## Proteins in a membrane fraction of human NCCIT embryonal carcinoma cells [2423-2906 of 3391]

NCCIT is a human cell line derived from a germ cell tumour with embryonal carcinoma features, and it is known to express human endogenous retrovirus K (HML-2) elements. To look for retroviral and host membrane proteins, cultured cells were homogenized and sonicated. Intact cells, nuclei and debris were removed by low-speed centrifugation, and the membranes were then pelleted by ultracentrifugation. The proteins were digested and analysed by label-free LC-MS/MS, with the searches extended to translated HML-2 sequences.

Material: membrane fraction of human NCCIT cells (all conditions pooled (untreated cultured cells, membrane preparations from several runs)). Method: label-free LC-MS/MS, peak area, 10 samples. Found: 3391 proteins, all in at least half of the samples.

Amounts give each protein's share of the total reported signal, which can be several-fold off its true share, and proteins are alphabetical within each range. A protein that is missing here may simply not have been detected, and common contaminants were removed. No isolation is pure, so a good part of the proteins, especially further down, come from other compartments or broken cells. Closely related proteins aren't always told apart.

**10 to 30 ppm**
gene name,name
AARS2,"Alanine--tRNA ligase, mitochondrial"
AATF,Protein AATF
ABCC5,ATP-binding cassette sub-family C member 5
ABHD11,sn-1-specific diacylglycerol lipase ABHD11
ACAT2,"Acetyl-CoA acetyltransferase, cytosolic"
ACOT8,Acyl-coenzyme A thioesterase 8
ACP2,Lysosomal acid phosphatase
ADGRE5,Adhesion G protein-coupled receptor E5
ADSL,Adenylosuccinate lyase
AGPAT1,1-acyl-sn-glycerol-3-phosphate acyltransferase alpha
AIDA,"Axin interactor, dorsalization-associated protein"
AKAP1,"A-kinase anchor protein 1, mitochondrial"
ALDH16A1,Aldehyde dehydrogenase family 16 member A1
ALG1,Chitobiosyldiphosphodolichol beta-mannosyltransferase
ALG5,Dolichyl-phosphate beta-glucosyltransferase
AMFR,E3 ubiquitin-protein ligase AMFR
ANKFY1,Rabankyrin-5
ANLN,Anillin
ANO6,Anoctamin-6
ANP32B,Acidic leucine-rich nuclear phosphoprotein 32 family member B
APLP2,Amyloid beta precursor like protein 2
ARHGAP17,Rho GTPase-activating protein 17
ARHGEF7,Rho guanine nucleotide exchange factor 7
ARID1B,AT-rich interactive domain-containing protein 1B
ARL15,ADP-ribosylation factor-like protein 15
ARL2,ADP-ribosylation factor-like protein 2
ARMC10,Armadillo repeat-containing protein 10
ASPH,Aspartyl/asparaginyl beta-hydroxylase
ASRGL1,Isoaspartyl peptidase/L-asparaginase
ATP11C,Phospholipid-transporting ATPase IG
ATP6AP1,V-type proton ATPase subunit S1
ATP6V0A2,V-type proton ATPase 116 kDa subunit a 2
ATP6V1D,V-type proton ATPase subunit D
B4GALT1,"Beta-1,4-galactosyltransferase 1"
BAG6,Large proline-rich protein BAG6
BAIAP2,BAR/IMD domain-containing adapter protein 2
BAIAP2L1,BAR/IMD domain-containing adapter protein 2-like 1
BAZ2A,Bromodomain adjacent to zinc finger domain protein 2A
BCKDK,Branched-chain alpha-ketoacid dehydrogenase kinase
BCL2L13,Bcl-2-like protein 13
BCS1L,Mitochondrial chaperone BCS1
BIRC6,Dual E2 ubiquitin-conjugating enzyme/E3 ubiquitin-protein ligase BIRC6
BNIP1,Vesicle transport protein SEC20
BOLA3,BolA-like protein 3
BPTF,Nucleosome-remodeling factor subunit BPTF
BRD3,Bromodomain-containing protein 3
BRD4,Bromodomain-containing protein 4
BRK1,Protein BRICK1
BUD31,Protein BUD31 homolog
CACNA2D2,Voltage-dependent calcium channel subunit alpha-2/delta-2
CAMK2D,Calcium/calmodulin-dependent protein kinase type II subunit delta
CANT1,Soluble calcium-activated nucleotidase 1
CARM1,Histone-arginine methyltransferase CARM1
CARS2,"Probable cysteine--tRNA ligase, mitochondrial"
CCDC86,Coiled-coil domain-containing protein 86
CCDC90B,"Coiled-coil domain-containing protein 90B, mitochondrial"
CCZ1,Vacuolar fusion protein CCZ1 homolog
CD46,Membrane cofactor protein
CD99,CD99 antigen
CDC27,Cell division cycle protein 27 homolog
CDC42BPB,Serine/threonine-protein kinase MRCK beta
CDK5RAP3,CDK5 regulatory subunit-associated protein 3
CECR2,Chromatin remodeling regulator CECR2
CEP170,Centrosomal protein of 170 kDa
CFAP298,Cilia- and flagella-associated protein 298
CHAMP1,Chromosome alignment-maintaining phosphoprotein 1
CHD1L,Chromodomain-helicase-DNA-binding protein 1-like
CHD2,Chromodomain-helicase-DNA-binding protein 2
CHERP,Calcium homeostasis endoplasmic reticulum protein
CHLSN,Protein cholesin
CKS1B,Cyclin-dependent kinases regulatory subunit 1
CLN6,Ceroid-lipofuscinosis neuronal protein 6
CNNM4,Metal transporter CNNM4
CNOT10,CCR4-NOT transcription complex subunit 10
COPS4,COP9 signalosome complex subunit 4
COPS6,COP9 signalosome complex subunit 6
COQ8B,"Atypical kinase COQ8B, mitochondrial"
COTL1,Coactosin-like protein
CPSF2,Cleavage and polyadenylation specificity factor subunit 2
CPSF7,Cleavage and polyadenylation specificity factor subunit 7
CRNKL1,Crooked neck-like protein 1
CSK,Tyrosine-protein kinase CSK
CSNK1G1,Casein kinase I isoform gamma-1
CSTF1,Cleavage stimulation factor subunit 1
CSTF2,Cleavage stimulation factor subunit 2
CSTF2T,Cleavage stimulation factor subunit 2 tau variant
CTBP2,C-terminal-binding protein 2
CTCF,Transcriptional repressor CTCF
CTR9,RNA polymerase-associated protein CTR9 homolog
CUL1,Cullin-1
CYRIB,CYFIP-related Rac1 interactor B
DAG1,Dystroglycan 1
DAGLB,Diacylglycerol lipase-beta
DAPK3,Death-associated protein kinase 3
DCAF13,DDB1- and CUL4-associated factor 13
DCAKD,Dephospho-CoA kinase domain-containing protein
DCUN1D1,DCN1-like protein 1
DCXR,L-xylulose reductase
DDX10,Probable ATP-dependent RNA helicase DDX10
DDX54,ATP-dependent RNA helicase DDX54
DDX55,ATP-dependent RNA helicase DDX55
DHX36,ATP-dependent DNA/RNA helicase DHX36
DIMT1,Dimethyladenosine transferase
DIP2B,Disco-interacting protein 2 homolog B
DLGAP5,Disks large-associated protein 5
DMAC2,Distal membrane-arm assembly complex protein 2
DNAJC2,DnaJ homolog subfamily C member 2
DPP3,Dipeptidyl peptidase 3
DPY30,Protein dpy-30 homolog
DR1,Protein Dr1
DST,Dystonin
DYNLRB1,Dynein light chain roadblock-type 1
EFCAB14,EF-hand calcium-binding domain-containing protein 14
EFHD2,EF-hand domain-containing protein D2
EFL1,Elongation factor-like GTPase 1
EHD2,EH domain-containing protein 2
EI24,Etoposide-induced protein 2.4 homolog
EIF2B1,Translation initiation factor eIF2B subunit alpha
EIF4E2,Eukaryotic translation initiation factor 4E type 2
ELMOD2,ELMO domain-containing protein 2
ELOC,Elongin-C
ELOVL5,Very long chain fatty acid elongase 5
EML4,Echinoderm microtubule-associated protein-like 4
ENY2,Transcription and mRNA export factor ENY2
EPHA4,Ephrin type-A receptor 4
EPHB1,Ephrin type-B receptor 1
EPHB2,Ephrin type-B receptor 2
EPHB4,Ephrin type-B receptor 4
EPN1,Epsin-1
EPS15,Epidermal growth factor receptor substrate 15
EPS15L1,Epidermal growth factor receptor substrate 15-like 1
ERAL1,"GTPase Era, mitochondrial"
ERBIN,Erbin
ERGIC2,Endoplasmic reticulum-Golgi intermediate compartment protein 2
ERGIC3,Endoplasmic reticulum-Golgi intermediate compartment protein 3
ERLEC1,Endoplasmic reticulum lectin 1
ESF1,ESF1 homolog
EXOC1,Exocyst complex component 1
EXOC3,Exocyst complex component 3
EXOC4,Exocyst complex component 4
EXOC5,Exocyst complex component 5
EXT2,Exostosin-2
FAHD1,"Oxaloacetate tautomerase FAHD1, mitochondrial"
FAM210A,Protein FAM210A
FARP1,"FERM, ARHGEF and pleckstrin domain-containing protein 1"
FLII,Protein flightless-1 homolog
FMNL3,Formin-like protein 3
FNDC3B,Fibronectin type III domain-containing protein 3B
FOXRED1,FAD-dependent oxidoreductase domain-containing protein 1
FZD7,Frizzled-7
GABPA,GA-binding protein alpha chain
GALNT1,Polypeptide N-acetylgalactosaminyltransferase 1
GALNT7,N-acetylgalactosaminyltransferase 7
GCLM,Glutamate--cysteine ligase regulatory subunit
GDAP1,Ganglioside-induced differentiation-associated protein 1
GDPD1,Lysophospholipase D GDPD1
GEMIN4,Gem-associated protein 4
GGCX,Vitamin K-dependent gamma-carboxylase
GGH,Gamma-glutamyl hydrolase
GGT7,Glutathione hydrolase 7
GHDC,GH3 domain-containing protein
GIGYF2,GRB10-interacting GYF protein 2
GK,Glycerol kinase
GLB1,Beta-galactosidase
GLMP,Glycosylated lysosomal membrane protein
GLOD4,Glyoxalase domain-containing protein 4
GNPAT,Dihydroxyacetone phosphate acyltransferase
GOLGA7,Golgin subfamily A member 7
GOLIM4,Golgi integral membrane protein 4
GPATCH4,G patch domain-containing protein 4
GPR89B,Golgi pH regulator B
GRPEL2,"GrpE protein homolog 2, mitochondrial"
GSR,"Glutathione reductase, mitochondrial"
GTPBP10,GTP-binding protein 10
GUK1,Guanylate kinase
HBS1L,HBS1-like protein
HIGD1A,"HIG1 domain family member 1A, mitochondrial"
HIP1,Huntingtin-interacting protein 1
HMGN4,High mobility group nucleosome-binding domain-containing protein 4
IBA57,"Iron-sulfur cluster assembly factor IBA57, mitochondrial"
ICAM1,Intercellular adhesion molecule 1
IDE,Insulin-degrading enzyme
IDI1,Isopentenyl-diphosphate Delta-isomerase 1
IK,Protein Red
ILKAP,Integrin-linked kinase-associated serine/threonine phosphatase 2C
IMP4,U3 small nucleolar ribonucleoprotein protein IMP4
IPO11,Importin-11
ITGA9,Integrin alpha-9
ITPR1,"Inositol 1,4,5-trisphosphate-gated calcium channel ITPR1"
ITPR3,"Inositol 1,4,5-trisphosphate-gated calcium channel ITPR3"
ITSN2,Intersectin-2
JAGN1,Protein jagunal homolog 1
JAM3,Junctional adhesion molecule C
KAT7,Histone acetyltransferase KAT7
KDM3B,Lysine-specific demethylase 3B
KIAA1217,Sickle tail protein homolog
KIF11,Kinesin-like protein KIF11
KIF1B,Kinesin-like protein KIF1B
KIF20A,Kinesin-like protein KIF20A
KIF21A,Kinesin-like protein KIF21A
KLC1,Kinesin light chain 1
KLC2,Kinesin light chain 2
L2HGDH,"L-2-hydroxyglutarate dehydrogenase, mitochondrial"
LANCL1,Glutathione S-transferase LANCL1
LIG1,DNA ligase 1
LLPH,Protein LLP homolog
LNPK,Endoplasmic reticulum junction formation protein lunapark
LPP,Lipoma-preferred partner
LRBA,Lipopolysaccharide-responsive and beige-like anchor protein
LRP8,Low-density lipoprotein receptor-related protein 8
LRRC1,Leucine-rich repeat-containing protein 1
LRRC8D,Volume-regulated anion channel subunit LRRC8D
LSM14B,Protein LSM14 homolog B
MAP2K3,Dual specificity mitogen-activated protein kinase kinase 3
MAP2K6,Dual specificity mitogen-activated protein kinase kinase 6
MAT2B,Methionine adenosyltransferase 2 subunit beta
MCAT,"Malonyl-CoA-acyl carrier protein transacylase, mitochondrial"
MED15,Mediator of RNA polymerase II transcription subunit 15
MELTF,Melanotransferrin
MFGE8,Lactadherin
MGAT1,"Alpha-1,3-mannosyl-glycoprotein 2-beta-N-acetylglucosaminyltransferase"
MICAL1,[F-actin]-monooxygenase MICAL1
MIGA1,Mitoguardin 1
MLLT11,Protein AF1q
MON2,Protein MON2 homolog
MOSPD2,Motile sperm domain-containing protein 2
MOV10,Helicase MOV-10
MPHOSPH10,U3 small nucleolar ribonucleoprotein protein MPP10
MPP2,MAGUK p55 subfamily member 2
MRPL30,Large ribosomal subunit protein uL30m
MRPL52,Large ribosomal subunit protein mL52
MRPS10,Small ribosomal subunit protein uS10m
MRPS24,Small ribosomal subunit protein uS3m
MRPS33,Small ribosomal subunit protein mS33
MRRF,"Ribosome-recycling factor, mitochondrial"
MSI2,RNA-binding protein Musashi homolog 2
MTG1,Mitochondrial ribosome-associated GTPase 1
MTOR,Serine/threonine-protein kinase mTOR
MTX3,Metaxin-3
MYO5A,Unconventional myosin-Va
NAA16,"N-alpha-acetyltransferase 16, NatA auxiliary subunit"
NAA25,"N-alpha-acetyltransferase 25, NatB auxiliary subunit"
NACC1,Nucleus accumbens-associated protein 1
NAGA,Alpha-N-acetylgalactosaminidase
NARS2,Asparaginyl-tRNA synthetase
NAT14,Probable N-acetyltransferase 14
NAXE,NAD(P)H-hydrate epimerase
NEDD8,Ubiquitin-like protein NEDD8
NEU1,Sialidase-1
NGDN,Neuroguidin
NHP2,H/ACA ribonucleoprotein complex subunit 2
NIBAN2,Protein Niban 2
NIPSNAP2,Protein NipSnap homolog 2
NMNAT1,Nicotinamide/nicotinic acid mononucleotide adenylyltransferase 1
NOB1,RNA-binding protein NOB1
NOC4L,Nucleolar complex protein 4 homolog
NOP14,Nucleolar protein 14
NOP9,Nucleolar protein 9
NOTCH2,Neurogenic locus notch homolog protein 2
NRCAM,Neuronal cell adhesion molecule
NSUN5,28S rRNA (cytosine-C(5))-methyltransferase
NT5DC2,5'-nucleotidase domain-containing protein 2
NUMB,Protein numb homolog
NUP43,Nucleoporin Nup43
NUP88,Nuclear pore complex protein Nup88
NUS1,Dehydrodolichyl diphosphate synthase complex subunit NUS1
OLFML3,Olfactomedin-like protein 3
ORC2,Origin recognition complex subunit 2
ORC4,Origin recognition complex subunit 4
ORC5,Origin recognition complex subunit 5
OS9,Protein OS-9
OSBPL10,Oxysterol-binding protein-related protein 10
OSBPL11,Oxysterol-binding protein-related protein 11
OSBPL5,Oxysterol-binding protein-related protein 5
PACSIN3,Protein kinase C and casein kinase substrate in neurons protein 3
PAFAH1B3,Platelet-activating factor acetylhydrolase IB subunit alpha1
PAK1IP1,p21-activated protein kinase-interacting protein 1
PAK4,Serine/threonine-protein kinase PAK 4
PALS1,Protein PALS1
PAPOLA,Poly(A) polymerase alpha
PAWR,PRKC apoptosis WT1 regulator protein
PBRM1,Protein polybromo-1
PCCA,"Propionyl-CoA carboxylase alpha chain, mitochondrial"
PCM1,Pericentriolar material 1 protein
PCNP,PEST proteolytic signal-containing nuclear protein
PDCD2L,Programmed cell death protein 2-like
PELO,Protein pelota homolog
PFDN2,Prefoldin subunit 2
PGM3,Phosphoacetylglucosamine mutase
PHF8,Histone lysine demethylase PHF8
PIK3C2A,Phosphatidylinositol 4-phosphate 3-kinase C2 domain-containing subunit alpha
PIP4K2B,Phosphatidylinositol 5-phosphate 4-kinase type-2 beta
PIP4P2,"Type 2 phosphatidylinositol 4,5-bisphosphate 4-phosphatase"
PIP5K1A,Phosphatidylinositol 4-phosphate 5-kinase type-1 alpha
PIPOX,Peroxisomal sarcosine oxidase
PITPNA,Phosphatidylinositol transfer protein alpha isoform
PITPNB,Phosphatidylinositol transfer protein beta isoform
PLOD2,"Procollagen-lysine,2-oxoglutarate 5-dioxygenase 2"
PLPBP,Pyridoxal phosphate homeostasis protein
PLPP3,Phospholipid phosphatase 3
POLR1A,DNA-directed RNA polymerase I subunit RPA1
POLR2B,DNA-directed RNA polymerase II subunit RPB2
POLR2C,DNA-directed RNA polymerase II subunit RPB3
POLRMT,"DNA-directed RNA polymerase, mitochondrial"
POM121,Nuclear envelope pore membrane protein POM 121
POM121C,Nuclear envelope pore membrane protein POM 121C
POMK,Protein O-mannose kinase
PPAN,Suppressor of SWI4 1 homolog
PPFIA1,Liprin-alpha-1
PPIG,Peptidyl-prolyl cis-trans isomerase G
PPP1R10,Serine/threonine-protein phosphatase 1 regulatory subunit 10
PPP1R12A,Protein phosphatase 1 regulatory subunit 12A
PPP1R7,Protein phosphatase 1 regulatory subunit 7
PPP2R5C,Serine/threonine-protein phosphatase 2A 56 kDa regulatory subunit gamma isoform
PPP2R5D,Serine/threonine-protein phosphatase 2A 56 kDa regulatory subunit delta isoform
PPP2R5E,Serine/threonine-protein phosphatase 2A 56 kDa regulatory subunit epsilon isoform
PPP4R3A,Serine/threonine-protein phosphatase 4 regulatory subunit 3A
PPP6R3,Serine/threonine-protein phosphatase 6 regulatory subunit 3
PRC1,Protein regulator of cytokinesis 1
PRIM2,DNA primase large subunit
PRMT5,Protein arginine N-methyltransferase 5
PRNP,Major prion protein
PROCR,Endothelial protein C receptor
PRORP,Mitochondrial ribonuclease P catalytic subunit
PRPF31,U4/U6 small nuclear ribonucleoprotein Prp31
PRPF38A,Pre-mRNA-splicing factor 38A
PRPF38B,Pre-mRNA-splicing factor 38B
PRPSAP2,Phosphoribosyl pyrophosphate synthase-associated protein 2
PSMB3,Proteasome subunit beta type-3
PSMB4,Proteasome subunit beta type-4
PSME2,Proteasome activator complex subunit 2
PTGFRN,Prostaglandin F2 receptor negative regulator
PTPRF,Receptor-type tyrosine-protein phosphatase F
PTPRG,Receptor-type tyrosine-protein phosphatase gamma
PUM3,Pumilio homolog 3
PUS1,Pseudouridylate synthase 1 homolog
QPCTL,Glutaminyl-peptide cyclotransferase-like protein
QRSL1,"Glutamyl-tRNA(Gln) amidotransferase subunit A, mitochondrial"
RAB22A,Ras-related protein Rab-22A
RAB31,Ras-related protein Rab-31
RAB3GAP1,Rab3 GTPase-activating protein catalytic subunit
RABL3,Rab-like protein 3
RARS2,"Probable arginine--tRNA ligase, mitochondrial"
RBM12B,RNA-binding protein 12B
RBM17,Splicing factor 45
RBM26,RNA-binding protein 26
RBM7,RNA-binding protein 7
RBPJ,Recombining binding protein suppressor of hairless
RCOR2,REST corepressor 2
RDH13,Retinol dehydrogenase 13
REXO4,RNA exonuclease 4
RNF20,E3 ubiquitin-protein ligase BRE1A
RNF40,E3 ubiquitin-protein ligase BRE1B
RO60,RNA-binding protein RO60
RPF1,Ribosome production factor 1
RPRD2,Regulation of nuclear pre-mRNA domain-containing protein 2
RRAGC,Ras-related GTP-binding protein C
RRAS,Ras-related protein R-Ras
RRP15,RRP15-like protein
RRP7A,Ribosomal RNA-processing protein 7 homolog A
RRP9,U3 small nucleolar RNA-interacting protein 2
RTF2,Replication termination factor 2
RUFY1,RUN and FYVE domain-containing protein 1
RYBP,RING1 and YY1-binding protein
SAMHD1,Deoxynucleoside triphosphate triphosphohydrolase SAMHD1
SCAF8,SR-related and CTD-associated factor 8
SCCPDH,Saccharopine dehydrogenase-like oxidoreductase
SDHD,"Succinate dehydrogenase [ubiquinone] cytochrome b small subunit, mitochondrial"
SEC23IP,SEC23-interacting protein
SEC24B,Protein transport protein Sec24B
SEH1L,Nucleoporin SEH1
SELENOH,Selenoprotein H
SELENOK,Selenoprotein K
SEPTIN10,Septin-10
SH3GL1,Endophilin-A2
SHMT1,"Serine hydroxymethyltransferase, cytosolic"
SKIC3,Superkiller complex protein 3
SKIC8,Superkiller complex protein 8
SLC25A19,Mitochondrial thiamine pyrophosphate carrier
SLC25A20,Mitochondrial carnitine/acylcarnitine carrier protein
SLC30A9,"Proton-coupled zinc antiporter SLC30A9, mitochondrial"
SLC44A1,Choline transporter-like protein 1
SLC9A1,Sodium/hydrogen exchanger 1
SLK,STE20-like serine/threonine-protein kinase
SMAD2,Mothers against decapentaplegic homolog 2
SMAD3,Mothers against decapentaplegic homolog 3
SMG1,Serine/threonine-protein kinase SMG1
SNX9,Sorting nexin-9
SON,Protein SON
SORD,Sorbitol dehydrogenase
SPARC,SPARC
SPG7,Mitochondrial inner membrane m-AAA protease component paraplegin
SPINT1,Kunitz-type protease inhibitor 1
SPRYD7,SPRY domain-containing protein 7
SRGAP2,SLIT-ROBO Rho GTPase-activating protein 2
SRP19,Signal recognition particle 19 kDa protein
STAU2,Double-stranded RNA-binding protein Staufen homolog 2
STK10,Serine/threonine-protein kinase 10
STK39,STE20/SPS1-related proline-alanine-rich protein kinase
STX18,Syntaxin-18
STX3,Syntaxin-3
SUN2,SUN domain-containing protein 2
SURF1,Surfeit locus protein 1
SURF6,Surfeit locus protein 6
SUZ12,Polycomb protein SUZ12
SYPL1,Synaptophysin-like protein 1
TAOK1,Serine/threonine-protein kinase TAO1
TAX1BP3,Tax1-binding protein 3
TBC1D10B,TBC1 domain family member 10B
TBCA,Tubulin-specific chaperone A
TBCB,Tubulin-folding cofactor B
TBL1XR1,F-box-like/WD repeat-containing protein TBL1XR1
TDRKH,Tudor and KH domain-containing protein
TFAP2A,Transcription factor AP-2-alpha
TFAP2C,Transcription factor AP-2 gamma
TFB1M,"Dimethyladenosine transferase 1, mitochondrial"
TFG,Protein TFG
TFIP11,Tuftelin-interacting protein 11
TGOLN2,Trans-Golgi network integral membrane protein 2
THOC3,THO complex subunit 3
THOC6,THO complex subunit 6
TIMM10B,Mitochondrial import inner membrane translocase subunit Tim10 B
TIMM21,Mitochondrial import inner membrane translocase subunit Tim21
TLK1,Serine/threonine-protein kinase tousled-like 1
TLK2,Serine/threonine-protein kinase tousled-like 2
TM9SF1,Transmembrane 9 superfamily member 1
TMED1,Transmembrane emp24 domain-containing protein 1
TMEM209,Transmembrane protein 209
TMEM50A,Transmembrane protein 50A
TMEM87B,Transmembrane protein 87B
TMEM9,Proton-transporting V-type ATPase complex assembly regulator TMEM9
TOE1,Target of EGR1 protein 1
TOLLIP,Toll-interacting protein
TOM1,Target of Myb1 membrane trafficking protein
TOR1B,Torsin-1B
TPP2,Tripeptidyl-peptidase 2
TPST2,Protein-tyrosine sulfotransferase 2
TRABD,TraB domain-containing protein
TRIM26,Tripartite motif-containing protein 26
TRIP13,Pachytene checkpoint protein 2 homolog
TRMT112,Multifunctional methyltransferase subunit TRM112-like protein
TRO,Trophinin
TSG101,Tumor susceptibility gene 101 protein
TSPO,Translocator protein
TTC1,Tetratricopeptide repeat protein 1
TTC19,"Tetratricopeptide repeat protein 19, mitochondrial"
TUBGCP2,Gamma-tubulin complex component 2
TXLNG,Gamma-taxilin
TXNDC15,Thioredoxin domain-containing protein 15
TXNRD1,"Thioredoxin reductase 1, cytoplasmic"
TYW1,S-adenosyl-L-methionine-dependent tRNA 4-demethylwyosine synthase TYW1
UACA,Uveal autoantigen with coiled-coil domains and ankyrin repeats
UBAP2,Ubiquitin-associated protein 2
UBE3A,Ubiquitin-protein ligase E3A
UBLCP1,Ubiquitin-like domain-containing CTD phosphatase 1
UBQLN1,Ubiquilin-1
UFC1,Ubiquitin-fold modifier-conjugating enzyme 1
UNG,Uracil-DNA glycosylase
UQCC1,Ubiquinol-cytochrome c reductase complex assembly factor 1
URB1,Nucleolar pre-ribosomal-associated protein 1
USP8,Ubiquitin carboxyl-terminal hydrolase 8
USP9X,Ubiquitin carboxyl-terminal hydrolase 9X
UTP11,Probable U3 small nucleolar RNA-associated protein 11
UTP3,Something about silencing protein 10
UTP6,U3 small nucleolar RNA-associated protein 6 homolog
VAC14,Protein VAC14 homolog
VAMP8,Vesicle-associated membrane protein 8
VPS13A,Intermembrane lipid transfer protein VPS13A
VPS28,Vacuolar protein sorting-associated protein 28 homolog
WASF2,Actin-binding protein WASF2
WASHC4,WASH complex subunit 4
WDR12,Ribosome biogenesis protein WDR12
WDR33,pre-mRNA 3' end processing protein WDR33
WDR46,WD repeat-containing protein 46
WDR82,WD repeat-containing protein 82
XPR1,Solute carrier family 53 member 1
XXYLT1,Xyloside xylosyltransferase 1
YIPF3,Protein YIPF3
YRDC,Threonylcarbamoyl-AMP synthase
YTHDC1,YTH domain-containing protein 1
ZIC3,Zinc finger protein ZIC 3
ZMYM2,Zinc finger MYM-type protein 2
ZMYM4,Zinc finger MYM-type protein 4
ZNF280C,Zinc finger protein 280C